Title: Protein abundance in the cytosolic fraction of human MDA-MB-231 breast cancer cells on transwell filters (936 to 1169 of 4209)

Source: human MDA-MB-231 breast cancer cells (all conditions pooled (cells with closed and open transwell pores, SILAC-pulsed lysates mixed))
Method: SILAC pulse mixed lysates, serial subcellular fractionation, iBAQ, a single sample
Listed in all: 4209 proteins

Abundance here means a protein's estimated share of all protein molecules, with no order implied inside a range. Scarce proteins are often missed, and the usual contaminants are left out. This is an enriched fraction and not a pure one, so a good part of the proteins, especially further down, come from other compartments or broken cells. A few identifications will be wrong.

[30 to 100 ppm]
gene,protein_id,protein,annotated_in
ACAT1,P24752,"Acetyl-CoA acetyltransferase, mitochondrial",mitochondrion
ACIN1,Q9UKV3,Apoptotic chromatin condensation inducer in the nucleus,nucleus and nucleoplasm
ADPRS,Q9NX46,ADP-ribosylhydrolase ARH3,nucleus and cytoplasm
AHCYL1,O43865,S-adenosylhomocysteine hydrolase-like protein 1,endoplasmic reticulum and cytoplasm
AIMP2,Q13155,Aminoacyl tRNA synthase complex-interacting multifunctional protein 2,cytoplasm and cytosol
AK2,P54819,"Adenylate kinase 2, mitochondrial",mitochondrion
ALAD,P13716,Delta-aminolevulinic acid dehydratase,cytoplasm and cytosol
ALDH16A1,Q8IZ83,Aldehyde dehydrogenase family 16 member A1,
APMAP,Q9HDC9,Adipocyte plasma membrane-associated protein,membrane
ARMC6,Q6NXE6,Armadillo repeat-containing protein 6,
ARPC1A,Q92747,Actin-related protein 2/3 complex subunit 1A,cytoplasm and cytoskeleton
ARPP19,P56211,cAMP-regulated phosphoprotein 19,cytoplasm
ATG3,Q9NT62,Ubiquitin-like-conjugating enzyme ATG3,cytoplasm
ATL3,Q6DD88,Atlastin-3,endoplasmic reticulum
ATP5F1D,P30049,"ATP synthase F(1) complex subunit delta, mitochondrial",mitochondrion
ATP6V1A,P38606,V-type proton ATPase catalytic subunit A,cytoplasm and cytosol
ATP6V1C1,P21283,V-type proton ATPase subunit C 1,cytoplasmic vesicle and secretory vesicle
BAX,Q07812,Apoptosis regulator BAX,mitochondrion and cytoplasm
BCCIP,Q9P287,BRCA2 and CDKN1A-interacting protein,nucleus and cytoplasm
BID,P55957,BH3-interacting domain death agonist,cytoplasm and mitochondrion
BLMH,Q13867,Bleomycin hydrolase,cytoplasm and cytoplasmic granule
BROX,Q5VW32,BRO1 domain-containing protein BROX,nucleus
BUB3,O43684,Mitotic checkpoint protein BUB3,nucleus and chromosome
C11orf98,E9PRG8,Uncharacterized protein C11orf98,
CAB39,Q9Y376,Calcium-binding protein 39,cytoplasm
CARM1,Q86X55,Histone-arginine methyltransferase CARM1,nucleus and cytoplasm
CAVIN2,O95810,Caveolae-associated protein 2,cytoplasm and cytosol
CAVIN3,Q969G5,Caveolae-associated protein 3,cytoplasm and membrane
CCDC43,Q96MW1,Coiled-coil domain-containing protein 43,
CCDC50,Q8IVM0,Coiled-coil domain-containing protein 50,cytoplasm
CD2AP,Q9Y5K6,CD2-associated protein,cytoplasm and cytoskeleton
CEP63,Q96MT8,Centrosomal protein of 63 kDa,cytoplasm and cytoskeleton
CIAO1,O76071,Probable cytosolic iron-sulfur protein assembly protein CIAO1,cytoplasm
CIAPIN1,Q6FI81,Anamorsin,cytoplasm and nucleus
CLIC3,O95833,Chloride intracellular channel protein 3,nucleus and membrane
CLIC6,Q96NY7,Chloride intracellular channel protein 6,cytoplasm and cell membrane
CLNS1A,P54105,Methylosome subunit pICln,cytoplasm and cytosol
COPS2,P61201,COP9 signalosome complex subunit 2,cytoplasm and nucleus
COPS8,Q99627,COP9 signalosome complex subunit 8,cytoplasm and nucleus
CPOX,P36551,"Oxygen-dependent coproporphyrinogen-III oxidase, mitochondrial",mitochondrion
CPPED1,Q9BRF8,Serine/threonine-protein phosphatase CPPED1,cytoplasm
CRABP2,P29373,Cellular retinoic acid-binding protein 2,cytoplasm and endoplasmic reticulum
CRKL,P46109,Crk-like protein,
CSDE1,O75534,Cold shock domain-containing protein E1,cytoplasm and stress granule
CSNK2B,P67870,Casein kinase II subunit beta,nucleus
CST1,P01037,Cystatin-SN,secreted
CTBP1,Q13363,C-terminal-binding protein 1,cytoplasm and nucleus
CTSB,P07858,Cathepsin B,lysosome and melanosome
CUL4B,Q13620,Cullin-4B,cytoplasm and nucleus
DAD1,P61803,Dolichyl-diphosphooligosaccharide--protein glycosyltransferase subunit DAD1,endoplasmic reticulum
DAZAP1,Q96EP5,DAZ-associated protein 1,cytoplasm and nucleus
DBN1,Q16643,Drebrin,cytoplasm and cell projection
DCTN1,Q14203,Dynactin subunit 1,cytoplasm and cytoskeleton
DCTN3,O75935,Dynactin subunit 3,cytoplasm and cytoskeleton
DDX6,P26196,Probable ATP-dependent RNA helicase DDX6,cytoplasm and p-body
DEK,P35659,Protein DEK,nucleus
DHPS,P49366,Deoxyhypusine synthase,
DHX15,O43143,ATP-dependent RNA helicase DHX15,nucleus and nucleolus
DHX9,Q08211,ATP-dependent RNA helicase A,nucleus and nucleoplasm
DIAPH1,O60610,Protein diaphanous homolog 1,cell membrane and cell projection
DNAJA2,O60884,DnaJ homolog subfamily A member 2,membrane
DNAJB1,P25685,DnaJ homolog subfamily B member 1,cytoplasm and nucleus
DNM1L,O00429,Dynamin-1-like protein,cytoplasm and cytosol
DPP9,Q86TI2,Dipeptidyl peptidase 9,cytoplasm and cytosol
EEA1,Q15075,Early endosome antigen 1,cytoplasm and early endosome membrane
EIF2A,Q9BY44,Eukaryotic translation initiation factor 2A,
EIF4EBP1,Q13541,Eukaryotic translation initiation factor 4E-binding protein 1,cytoplasm and nucleus
ELAVL1,Q15717,ELAV-like protein 1,cytoplasm and nucleus
ENY2,Q9NPA8,Transcription and mRNA export factor ENY2,nucleus and nucleoplasm
ERO1A,Q96HE7,ERO1-like protein alpha,endoplasmic reticulum and Golgi
ERP29,P30040,Endoplasmic reticulum resident protein 29,endoplasmic reticulum and melanosome
EXOSC4,Q9NPD3,Exosome complex component RRP41,cytoplasm and nucleus
EXOSC6,Q5RKV6,Exosome complex component MTR3,cytoplasm and nucleus
FAH,P16930,Fumarylacetoacetase,
FAM107B,Q9H098,Protein FAM107B,
FARSA,Q9Y285,Phenylalanine--tRNA ligase alpha subunit,cytoplasm
FHL1,Q13642,Four and a half LIM domains protein 1,cytoplasm and nucleus
FKBP2,P26885,Peptidyl-prolyl cis-trans isomerase FKBP2,endoplasmic reticulum
FN3KRP,Q9HA64,Ketosamine-3-kinase,
FSCN1,Q16658,Fascin,cytoplasm and cytosol
GBP1,P32455,Guanylate-binding protein 1,cytoplasmic vesicle membrane and Golgi
GFUS,Q13630,GDP-L-fucose synthase,
GIPC1,O14908,PDZ domain-containing protein GIPC1,cytoplasm and membrane
GLUD1/GLUD2,P00367,"Glutamate dehydrogenase 1, mitochondrial",mitochondrion and endoplasmic reticulum
GMDS,O60547,"GDP-mannose 4,6 dehydratase",
GMPPB,Q9Y5P6,Mannose-1-phosphate guanylyltransferase catalytic subunit beta,cytoplasm
GNPNAT1,Q96EK6,Glucosamine 6-phosphate N-acetyltransferase,Golgi and endosome membrane
GPRC5A,Q8NFJ5,Retinoic acid-induced protein 3,cell membrane and cytoplasmic vesicle membrane
HAGH,Q16775,"Hydroxyacylglutathione hydrolase, mitochondrial",mitochondrion and cytoplasm
HAT1,O14929,Histone acetyltransferase type B catalytic subunit,nucleus and mitochondrion
HEBP2,Q9Y5Z4,Heme-binding protein 2,cytoplasm and mitochondrion
HMGN1,P05114,Non-histone chromosomal protein HMG-14,nucleus and cytoplasm
HNRNPH3,P31942,Heterogeneous nuclear ribonucleoprotein H3,nucleus
HNRNPM,P52272,Heterogeneous nuclear ribonucleoprotein M,nucleus and nucleolus
HSPA4L,O95757,Heat shock 70 kDa protein 4L,cytoplasm and nucleus
HUWE1,Q7Z6Z7,E3 ubiquitin-protein ligase HUWE1,cytoplasm and nucleus
HYOU1,Q9Y4L1,Hypoxia up-regulated protein 1,endoplasmic reticulum
IGBP1,P78318,Immunoglobulin-binding protein 1,cytoplasm
IGF2BP2,Q9Y6M1,Insulin-like growth factor 2 mRNA-binding protein 2,nucleus and cytoplasm
INPP1,P49441,Inositol polyphosphate 1-phosphatase,
IPO9,Q96P70,Importin-9,cytoplasm and nucleus
KCTD12,Q96CX2,BTB/POZ domain-containing protein KCTD12,presynaptic cell membrane and postsynaptic cell membrane
KDELR1/KDELR2,P24390,ER lumen protein-retaining receptor 1,Golgi and cytoplasmic vesicle
KHDRBS1,Q07666,"KH domain-containing, RNA-binding, signal transduction-associated protein 1",nucleus and cytoplasm
KLC2,Q9H0B6,Kinesin light chain 2,cytoplasm and cytoskeleton
KPNA4,O00629,Importin subunit alpha-3,cytoplasm and nucleus
LMNB2,Q03252,Lamin-B2,nucleus
LRRC59,Q96AG4,Leucine-rich repeat-containing protein 59,microsome membrane and endoplasmic reticulum
LSM4,Q9Y4Z0,U6 snRNA-associated Sm-like protein LSm4,nucleus
LSM6,P62312,U6 snRNA-associated Sm-like protein LSm6,cytoplasm and nucleus
LSM8,O95777,U6 snRNA-associated Sm-like protein LSm8,nucleus
MACROH2A1,O75367,Core histone macro-H2A.1,nucleus and chromosome
MANF,P55145,Mesencephalic astrocyte-derived neurotrophic factor,secreted and endoplasmic reticulum
MAP2K1,Q02750,Dual specificity mitogen-activated protein kinase kinase 1,cytoplasm and cytoskeleton
MCM2,P49736,DNA replication licensing factor MCM2,nucleus and chromosome
MCM3,P25205,DNA replication licensing factor MCM3,nucleus and chromosome
MCM6,Q14566,DNA replication licensing factor MCM6,nucleus and chromosome
MCMBP,Q9BTE3,Mini-chromosome maintenance complex-binding protein,nucleus
MIEN1,Q9BRT3,Migration and invasion enhancer 1,cytoplasm and cytosol
MOB1A/MOB1B,Q9H8S9,MOB kinase activator 1A,
MYCBP,Q99417,c-Myc-binding protein,cytoplasm and nucleus
MYH10,P35580,Myosin-10,cell projection and lamellipodium
MYH14,Q7Z406,Myosin-14,
MYL9,P24844,Myosin regulatory light polypeptide 9,cytoplasm and cytoskeleton
MYO1C,O00159,Unconventional myosin-Ic,cytoplasm and nucleus
MYOF,Q9NZM1,Myoferlin,cell membrane and nucleus
NAXE,Q8NCW5,NAD(P)H-hydrate epimerase,mitochondrion and secreted
NCAPD2,Q15021,Condensin complex subunit 1,nucleus and cytoplasm
NCAPH,Q15003,Condensin complex subunit 2,nucleus and cytoplasm
NCKAP1,Q9Y2A7,Nck-associated protein 1,cell membrane and cell projection
NHLRC2,Q8NBF2,NHL repeat-containing protein 2,cytoplasm and cytosol
NIT1,Q86X76,Deaminated glutathione amidase,mitochondrion and cytoplasm
NOL3,O60936,Nucleolar protein 3,nucleus and nucleolus
NOS1AP,O75052,Carboxyl-terminal PDZ ligand of neuronal nitric oxide synthase protein,cell projection and filopodium
NR2C2AP,Q86WQ0,Nuclear receptor 2C2-associated protein,nucleus
NT5E,P21589,5'-nucleotidase,cell membrane
NTMT1,Q9BV86,N-terminal Xaa-Pro-Lys N-methyltransferase 1,nucleus
NUDT3,O95989,Diphosphoinositol polyphosphate phosphohydrolase 1,cytoplasm and nucleus
NUTF2,P61970,Nuclear transport factor 2,cytoplasm and cytosol
NXN,Q6DKJ4,Nucleoredoxin,cytoplasm and cytosol
OARD1,Q9Y530,ADP-ribose glycohydrolase OARD1,nucleus and nucleoplasm
OPTN,Q96CV9,Optineurin,cytoplasm and perinuclear region
PABPN1/BCL2L2,Q86U42,Polyadenylate-binding protein 2,nucleus and cytoplasm
PAIP1,Q9H074,Polyadenylate-binding protein-interacting protein 1,cytoplasm
PAPSS2,O95340,Bifunctional 3'-phosphoadenosine 5'-phosphosulfate synthase 2,
PARVA,Q9NVD7,Alpha-parvin,cell junction and focal adhesion
PAXX,Q9BUH6,Protein PAXX,nucleus and chromosome
PCYT2,Q99447,Ethanolamine-phosphate cytidylyltransferase,
PDCD6,O75340,Programmed cell death protein 6,endoplasmic reticulum and cytoplasmic vesicle
PDE12,Q6L8Q7,"2',5'-phosphodiesterase 12",mitochondrion
PGP,A6NDG6,Glycerol-3-phosphate phosphatase,
PGRMC1,O00264,Membrane-associated progesterone receptor component 1,microsome membrane and smooth endoplasmic reticulum membrane
PIK3CB,P42338,"Phosphatidylinositol 4,5-bisphosphate 3-kinase catalytic subunit beta isoform",cytoplasm and nucleus
PMM2,O15305,Phosphomannomutase 2,cytoplasm
PPCS,Q9HAB8,Phosphopantothenate--cysteine ligase,
PPP1R12A,O14974,Protein phosphatase 1 regulatory subunit 12A,cytoplasm and cytoskeleton
PPP1R7,Q15435,Protein phosphatase 1 regulatory subunit 7,nucleus
PPP6R3,Q5H9R7,Serine/threonine-protein phosphatase 6 regulatory subunit 3,cytoplasm and nucleus
PRMT5,O14744,Protein arginine N-methyltransferase 5,cytoplasm and nucleus
PRPF19,Q9UMS4,Pre-mRNA-processing factor 19,nucleus and nucleoplasm
PRRC1,Q96M27,Protein PRRC1,Golgi and cytoplasm
PSAP,P07602,Prosaposin,lysosome and secreted
PSMB9,P28065,Proteasome subunit beta type-9,cytoplasm and nucleus
PURA,Q00577,Transcriptional activator protein Pur-alpha,nucleus
QNG1,Q5T6V5,Queuosine 5'-phosphate N-glycosylase/hydrolase,
RAB21,Q9UL25,Ras-related protein Rab-21,endoplasmic reticulum and Golgi
RAB2A,P61019,Ras-related protein Rab-2A,endoplasmic reticulum and melanosome
RAB34,Q9BZG1,Ras-related protein Rab-34,cytoplasm and Golgi
RABGGTB,P53611,Geranylgeranyl transferase type-2 subunit beta,
RAD23A,P54725,UV excision repair protein RAD23 homolog A,nucleus
RBBP4,Q09028,Histone-binding protein RBBP4,nucleus and chromosome
RCC2,Q9P258,Protein RCC2,nucleus and nucleolus
RIC8A,Q9NPQ8,Chaperone Ric-8A,cytoplasm and cell cortex
RPA1,P27694,Replication protein A 70 kDa DNA-binding subunit,nucleus and pml body
SAE1,Q9UBE0,SUMO-activating enzyme subunit 1,nucleus
SAR1A,Q9NR31,Small COPII coat GTPase SAR1A,endoplasmic reticulum and Golgi
SCAMP3,O14828,Secretory carrier-associated membrane protein 3,membrane
SEC23A,Q15436,Protein transport protein Sec23A,cytoplasmic vesicle and copii-coated vesicle membrane
SEC31A,O94979,Protein transport protein Sec31A,cytoplasm and cytoplasmic vesicle
SEC61B,P60468,Protein transport protein Sec61 subunit beta,endoplasmic reticulum
SEPTIN9,Q9UHD8,Septin-9,cytoplasm and cytoskeleton
SF3B4,Q15427,Splicing factor 3B subunit 4,nucleus
SH3GLB1,Q9Y371,Endophilin-B1,cytoplasm and Golgi
SH3GLB2,Q9NR46,Endophilin-B2,cytoplasm
SH3KBP1,Q96B97,SH3 domain-containing kinase-binding protein 1,cytoplasm and cytoskeleton
SLC16A3,O15427,Monocarboxylate transporter 4,cell membrane and basolateral cell membrane
SLC1A5,Q15758,Neutral amino acid transporter B(0),cell membrane and melanosome
SLC25A3,Q00325,Solute carrier family 25 member 3,mitochondrion
SLC39A7,Q92504,Zinc transporter SLC39A7,endoplasmic reticulum and Golgi
SLK,Q9H2G2,STE20-like serine/threonine-protein kinase,cytoplasm
SMC2,O95347,Structural maintenance of chromosomes protein 2,nucleus and cytoplasm
SMC4,Q9NTJ3,Structural maintenance of chromosomes protein 4,nucleus and cytoplasm
SMNDC1,O75940,Survival of motor neuron-related-splicing factor 30,nucleus and cajal body
SNRNP70,P08621,U1 small nuclear ribonucleoprotein 70 kDa,nucleus and nucleoplasm
SNRPA1,P09661,U2 small nuclear ribonucleoprotein A',nucleus
SNRPC,P09234,U1 small nuclear ribonucleoprotein C,nucleus
SNX1,Q13596,Sorting nexin-1,endosome membrane and Golgi
SNX2,O60749,Sorting nexin-2,early endosome membrane and cell projection
SPC24,Q8NBT2,Kinetochore protein Spc24,nucleus and chromosome
SRP9,P49458,Signal recognition particle 9 kDa protein,cytoplasm
SRPK1,Q96SB4,SRSF protein kinase 1,cytoplasm and nucleus
SSR1,P43307,Translocon-associated protein subunit alpha,endoplasmic reticulum
SSR4,P51571,Translocon-associated protein subunit delta,endoplasmic reticulum
SSRP1,Q08945,FACT complex subunit SSRP1,nucleus and nucleolus
STAT1,P42224,Signal transducer and activator of transcription 1-alpha/beta,cytoplasm and nucleus
SUPT16H,Q9Y5B9,FACT complex subunit SPT16,nucleus and chromosome
TBCD,Q9BTW9,Tubulin-specific chaperone D,cell junction and tight junction
TCEA1,P23193,Transcription elongation factor A protein 1,nucleus
TFRC,P02786,Transferrin receptor protein 1,cell membrane and melanosome
TIPRL,O75663,TIP41-like protein,cytoplasm
TJP2,Q9UDY2,Tight junction protein 2,cell junction and adherens junction
TMED9,Q9BVK6,Transmembrane emp24 domain-containing protein 9,endoplasmic reticulum and Golgi
TMX1,Q9H3N1,Thioredoxin-related transmembrane protein 1,endoplasmic reticulum and mitochondrion
TP53RK,Q96S44,EKC/KEOPS complex subunit TP53RK,cytoplasm and nucleus
TRAPPC3,O43617,Trafficking protein particle complex subunit 3,Golgi and endoplasmic reticulum
TRIM28,Q13263,Transcription intermediary factor 1-beta,nucleus
TUBA1A/TUBA3E,Q71U36,Tubulin alpha-1A chain,cytoplasm and cytoskeleton
TUBB4A,P04350,Tubulin beta-4A chain,cytoplasm and cytoskeleton
TUFM,P49411,"Elongation factor Tu, mitochondrial",mitochondrion
TXLNA,P40222,Alpha-taxilin,
U2AF2,P26368,Splicing factor U2AF 65 kDa subunit,nucleus
UBA2,Q9UBT2,SUMO-activating enzyme subunit 2,cytoplasm and nucleus
UBA3,Q8TBC4,NEDD8-activating enzyme E1 catalytic subunit,
UBE2I,P63279,SUMO-conjugating enzyme UBC9,nucleus and cytoplasm
UBL5,Q9BZL1,Ubiquitin-like protein 5,cytoplasm and nucleus
UBQLN2,Q9UHD9,Ubiquilin-2,cytoplasm and nucleus
UPF3B,Q9BZI7,Regulator of nonsense transcripts 3B,nucleus and cytoplasm
USP9X,Q93008,Ubiquitin carboxyl-terminal hydrolase 9X,cytoplasm and cytosol
VAPA,Q9P0L0,Vesicle-associated membrane protein-associated protein A,endoplasmic reticulum and cell membrane
YAP1,P46937,Transcriptional coactivator YAP1,cytoplasm and nucleus
YBX3,P16989,Y-box-binding protein 3,cytoplasm and nucleus
ZC3H15,Q8WU90,Zinc finger CCCH domain-containing protein 15,cytoplasm and nucleus
ZNF185,O15231,Zinc finger protein 185,cytoplasm and cytoskeleton
ZPR1,O75312,Zinc finger protein ZPR1,nucleus and nucleolus